# Amph – Amphiphysin in Mus musculus

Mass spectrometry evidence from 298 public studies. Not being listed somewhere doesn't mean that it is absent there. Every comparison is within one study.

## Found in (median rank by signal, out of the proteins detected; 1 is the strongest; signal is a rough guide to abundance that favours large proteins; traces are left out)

midbrain: #110 of 5100 (1 study)
olfactory bulb: #120 of 3600 (3 studies, 110 to 460)
dentate gyrus: #140 of 3800 (2 studies, 81 to 210)
hippocampus: #160 of 4000 (50 studies, middle half 120 to 200)
prefrontal cortex: #190 of 5600 (4 studies, 140 to 240)
thalamus: #210 of 5200 (2 studies, 200 to 220)
cerebral cortex: #200 of 4400 (16 studies, middle half 150 to 270)
brain: #190 of 4300 (47 studies, middle half 140 to 300)
motor cortex: #140 of 2100 (1 study)
neural retina: #240 of 6200 (2 studies, 180 to 310)
hippocampal neurons: #270 of 7300 (2 studies, 150 to 380)
cortex: #160 of 2500 (5 studies, 85 to 270)
striatum: #230 of 4700 (11 studies, middle half 190 to 320)
frontal cortex: #220 of 4200 (3 studies, 200 to 390)
corpus callosum: #270 of 5100 (2 studies, 200 to 340)
hippocampal CA pyramidal cell layer: #250 of 3800 (1 study)
ventral tegmental area: #230 of 3200 (1 study)
nucleus accumbens: #170 of 1700 (4 studies, 100 to 220)
mixed forebrain culture: #240 of 3300 (1 study)
hypothalamus: #260 of 3900 (9 studies, middle half 250 to 310)
cultured hippocampal neurons: #280 of 4400 (1 study)
cerebellum: #270 of 3400 (13 studies, middle half 250 to 400)
medial prefrontal cortex: #230 of 2400 (1 study)
hippocampal slice culture: #200 of 1800 (1 study)
caudate putamen: #190 of 1500 (1 study)
brain interstitial fluid: #130 of 510 (1 study)
dentate gyrus granule cell layer: #340 of 3700 (1 study)
retina: #310 of 3100 (15 studies, middle half 270 to 370)
forebrain: #390 of 4700 (2 studies, 150 to 630)
Purkinje cells: #300 of 2600 (1 study)
brainstem: #430 of 5000 (2 studies, 420 to 440)
medial forebrain bundle: #240 of 1500 (1 study)
spinal cord: #380 of 3300 (6 studies, 220 to 500)
ventral mesencephalon: #260 of 1500 (1 study)
cortico-hippocampal neurons: #430 of 3800 (1 study)
primary neurons: #500 of 5000 (2 studies, 400 to 600)
microglia: #590 of 6000 (5 studies, 250 to 2900)
peripheral nerve: #440 of 2900 (1 study)
forebrain excitatory neurons: #640 of 4700 (1 study)
cortical neurons: #660 of 4900 (9 studies, middle half 410 to 780)
lens fiber cells: #500 of 2300 (1 study)
dorsal root ganglion: #1000 of 7900 (3 studies, 660 to 1100)
inhibitory forebrain neurons: #780 of 3800 (1 study)
sciatic nerve: #840 of 3900 (4 studies, 450 to 1200)
lens: #810 of 3100 (2 studies, 740 to 870)
cortical neurons (Mus musculus with West Nile virus): #1000 of 4800 (1 study)
circle of Willis: #960 of 4000 (1 study)
astrocytes: #1400 of 6200 (1 study)
cortical cultures (Mus musculus with Human alphaherpesvirus 1): #1200 of 4100 (1 study)
cortical GFP-negative cells: #1100 of 3200 (1 study)
cortical cultures: #1300 of 4200 (1 study)
hippocampal graft (Homo sapiens with Mus musculus): #1800 of 7600 (1 study)
pancreatic islets: #1900 of 7200 (4 studies, 1400 to 4300)
posterior presomitic mesoderm: #2200 of 7400 (1 study)
cerebrospinal fluid: #1100 of 1900 (2 studies, 910 to 1300)
mast cells: #2100 of 6600 (1 study)
embryonic cerebral cortex: #2200 of 6200 (2 studies, 2000 to 2400)
gastruloids: #1900 of 4400 (1 study)
anterior presomitic mesoderm: #2600 of 7500 (1 study)
lung tumor: #2100 of 4400 (1 study)
quadriceps muscle: #1800 of 3100 (1 study)
cerebral microvessels: #1600 of 2300 (1 study)
spinal cord neural stem cells: #2400 of 5400 (1 study)
lung: #2700 of 6500 (12 studies, middle half 2100 to 3300)
spleen: #3100 of 8300 (2 studies, 2800 to 3300)
left ventricle: #2400 of 4800 (1 study)
neural stem cells: #2800 of 6500 (2 studies, 2100 to 3600)
neocortex: #2600 of 5100 (1 study)
somites: #3300 of 7500 (1 study)
embryo head: #3500 of 7400 (1 study)
glomeruli: #4100 of 9700 (1 study)
spinal cord stem cell cultures: #2900 of 4900 (1 study)
neuroblastoma tumor: #3800 of 8200 (2 studies, 2800 to 4800)
T-cell blasts: #2900 of 4100 (1 study)
pluripotent stem cells: #3800 of 7000 (1 study)
brain endothelial cells: #4000 of 7200 (1 study)
liver: #3500 of 5600 (4 studies, 2200 to 4700)
adipose tissue: #4000 of 6500 (1 study)
kidney: #4700 of 8100 (2 studies, 4000 to 5400)
embryonic stem cells: #4500 of 7200 (5 studies, 3200 to 5000)
colon: #5400 of 9400 (2 studies, 5000 to 5800)
MIN6 cells: #5200 of 8300 (1 study)
intestine: #5400 of 8000 (1 study)

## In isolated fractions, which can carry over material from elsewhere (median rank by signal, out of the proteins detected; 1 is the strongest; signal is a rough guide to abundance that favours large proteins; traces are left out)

cerebral cortex, synaptic fraction: #22 of 1700 (1 study)
cortical neuron neurites, neurites: #170 of 4500 (1 study)
hippocampus, cytosol: #220 of 7800 (1 study)
hippocampus, plaque penumbra 2: #58 of 440 (1 study)
cerebral cortex, synaptosomes: #240 of 6400 (2 studies, 190 to 280)
hippocampus, P2 membrane fraction: #160 of 2900 (1 study)
brain, synaptoneurosomes: #200 of 4300 (1 study)
hippocampus, plaque penumbra 1: #57 of 360 (1 study)
striatum synaptosomes, synaptosomes: #160 of 2500 (1 study)
brain, synaptic vesicles: #180 of 3100 (1 study)
cerebral cortex, cytosol: #290 of 8200 (1 study)
cerebral cortex, synaptoneurosomes: #240 of 5500 (2 studies, 130 to 340)
hippocampus, synaptosomes: #210 of 3900 (6 studies, 130 to 530)
hippocampus, FACS-sorted mossy fiber synaptosomes: #180 of 2400 (1 study)
brain, peptide fraction (molecular weight cut-off filtrate): #100 of 630 (1 study)
hippocampus, soluble fraction: #160 of 1500 (1 study)
striatum, crude synaptosomes: #130 of 830 (1 study)
synaptosomes: #220 of 2300 (2 studies, 210 to 240)
cortical neuron soma, soma: #360 of 5800 (1 study)
brain, membranes: #300 of 3700 (4 studies, 97 to 410)
cerebellar neurons, axons: #160 of 1100 (1 study)
striatum, synaptosomes: #440 of 7800 (1 study)
hippocampus, autophagic vesicles: #230 of 1800 (1 study)
brain, amyloid plaques: #140 of 610 (1 study)
brain, synaptosomes: #250 of 1800 (1 study)
striatum, synaptic mitochondria: #190 of 1000 (1 study)
inferior colliculus, synaptosome-enriched P2 fraction: #410 of 4700 (1 study)
brain, mitochondria: #320 of 2700 (2 studies, 220 to 430)
cerebellum, synaptic membranes: #370 of 3000 (1 study)
hippocampus, synaptic membranes: #380 of 2900 (1 study)
brain, extracellular vesicles: #340 of 2100 (3 studies, 300 to 1000)
cortical neurons, axons: #260 of 1100 (1 study)
forebrain, integral membranes: #350 of 1900 (1 study)
prefrontal cortex, synaptic membranes: #570 of 3100 (1 study)
striatum, synaptic membranes: #520 of 2400 (1 study)
cortical neurons, membranes: #490 of 2100 (1 study)
retina, membranes: #810 of 4200 (1 study)
spinal cord, insoluble fraction: #820 of 3800 (1 study)
retina outer nuclear layer, outer nuclear layer: #760 of 3200 (1 study)
brain and spinal cord, myelin: #1100 of 4400 (1 study)
retina photoreceptor segments, photoreceptor segments: #900 of 3000 (1 study)

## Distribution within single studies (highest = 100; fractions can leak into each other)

brain 100, liver 9, kidney 9
brain 100, kidney 7, liver 7
brain 100, lung 4, large intestine 2, stomach 1, down to gonadal adipose tissue 1
dorsal spinal cord 100, dorsal root ganglion 43, sciatic nerve 37
fractions of neural stem cells: cytosol 100, whole 82, nucleus 27
posterior presomitic mesoderm 100, anterior presomitic mesoderm 70, somites 41

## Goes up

Fa2h knockout vs wild type, at 13 months of age [myelin purified from brains of mice]: 1.3x (n=3)
aged vs postnatal day 25 [brain of mice]: 1.6x (n=3)
4 weeks vs 1 week of age [brain of C57BL/6J mice]: 1.5x (n=9)
96 h vs 0 h [mouse embryonic stem cell-derived gastruloids]: 1.7x (n=3)
high-fat diet-induced obesity vs chow-fed control [inguinal white adipose tissue of adult male C57BL/6J mice]: 2.5x (n=5)
4 weeks vs 1 week of age [kidney of C57BL/6J mice]: 1.6x (n=10)
postnatal day 1 vs embryonic day 15.5, wild type [whole lenses of postnatal day 1 C57BL/6J mice vs whole lenses of embryonic day 15.5 C57BL/6J mice]: 1.4x (n=3)
lean-mouse adipocyte EVs (ultracentrifugation) vs vehicle [SILAC heavy-labelled mouse MIN6 insulinoma cells]: 1.5x (n=4)
E15.5 vs E14 [neocortex lysate of CD-1 mice]: 2.3x (n=3)
P0 vs E17 [neocortex lysate of CD-1 mice]: 2.4x (n=3)
old (20 months) vs young (3 months) [right ventricle of male C57BL/6J mice]: 1.9x (n=5)
cold (5 °C) vs thermoneutral (30 °C), 3 weeks [subcutaneous white adipose tissue of male C57BL/6J mice]: 2.4x (n=5)

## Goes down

heterozygous Chchd10 mutant knock-in vs wild type [heart tissue of mice]: 1.3x (n=4)
bleomycin (21 days) vs PBS, in wild type [lung of adult C57BL/6J mice]: 1.3x (n=3)
IL-4 and IL-33 vs untreated [cultured primary mouse mast cells]: 1.9x (n=4)
IgE, IL-4 and IL-33 vs untreated [cultured primary mouse mast cells]: 1.5x (n=4)
Mfn2 knockout vs control, at 8 weeks [YFP-high sorted Purkinje neurons of mice]: 1.5x (n=3)
glutamatergic neuron-specific Fbxo7 knockout vs wild type [synaptic membrane fraction from striatum of mice]: 2.1x (n=3)

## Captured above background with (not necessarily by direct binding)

TH-Cre;Rosa26-TurboID biotinylated-protein pull-down vs wild-type without TurboID [streptavidin pull-downs from brainstem of adult mice]: 4.9x (n=3)
AP-2 alpha immunoprecipitation vs control IgG immunoprecipitation [anti-AP-2 alpha and control IgG immunoprecipitates from cerebellum of 8-week-old wild-type mice]: quantified only in AP-2 alpha IP (n=4)
BIN1 isoform 1-TurboID vs cytosolic TurboID proximity labeling [streptavidin pull-downs of TurboID-biotinylated proteins from hippocampus-cortex of adult C57BL/6J mice expressing TurboID in neurons after 5 days of biotin in drinking water]: 7.6x (n=9)
APEX2 labeling vs APEX2-negative control [streptavidin pull-downs from medial forebrain bundle of adult mice with APEX2 expressed in dopaminergic neurons]: 3.9x (n=4)
anti-TBL1XR1 pull-down vs anti-FLAG control pull-down [anti-TBL1XR1 pull-downs from mouse MIN6 insulinoma cells vs anti-FLAG control pull-downs from mouse MIN6 insulinoma cells]: 10x (n=4)
Advillin-Cre TurboID vs Cre-negative control, both given biotin water [streptavidin pull-downs from plantar paw skin of adult mice fed biotin water]: quantified only in TurboID peripheral terminals (n=9)
APEX2 labeling vs APEX2-negative control [streptavidin pull-downs from striatum of adult mice with APEX2 expressed in dopaminergic neurons]: 16x (n=4)

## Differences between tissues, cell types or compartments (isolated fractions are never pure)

brain capillary fraction vs whole brain lysate [Mus musculus]: 12x lower (n=4)
isolated brain endothelial cells vs full brain tissue [Mus musculus]: 930x lower (n=4)
GFP-positive interneurons vs GFP-negative cells, both from sham mice [Mus musculus]: 2.6x lower (n=6)
dorsal spinal cord vs dorsal root ganglia [Mus musculus]: 2.3x higher (n=6)
kidney vs brain [Mus musculus]: 11x lower (n=2)
kidney vs brain [Mus musculus]: 14x lower (n=2)
liver vs brain [Mus musculus]: 11x lower (n=2)
liver vs brain [Mus musculus]: 15x lower (n=2)
nucleus vs whole cell input [mouse neural stem cells]: 3x lower (n=4)
nucleus vs cytosol [mouse neural stem cells]: 3.7x lower (n=4)

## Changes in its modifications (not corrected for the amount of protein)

S262 and/or S272 phosphorylation (Q7TQF7): P301S (PS19) tauopathy model vs wild type [brain (anterior left hemisphere) of mice]: 1.6x higher (n=4)
T260 phosphorylation (Q7TQF7): high KCl (56 mM, 5 min) vs low KCl (5.6 mM, 5 min) [cultured hippocampal neurons from mouse embryos (DIV21)]: 1.7x higher (n=4)
T336 phosphorylation (Q7TQF7): TrkC D240A;D242A knock-in vs wild type [hippocampus of 4-week-old mice]: 2.4x higher (n=4)
T34 phosphorylation (Q7TQF7): TrkC D240A;D242A knock-in vs wild type [cortex of 4-6 week-old mice]: 1.4x higher (n=4)